JEQ12_001539 (26S proteasome non-ATPase regulatory subunit 2) in Ovis aries

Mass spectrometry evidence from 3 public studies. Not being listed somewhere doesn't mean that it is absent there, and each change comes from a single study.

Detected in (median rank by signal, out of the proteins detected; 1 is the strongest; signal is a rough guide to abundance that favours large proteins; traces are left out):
* liver | rank 740 of 4800 (1 study)
* sperm | rank 290 of 580 (1 study)
* lymphatic muscle cells | rank 410 of 770 (1 study)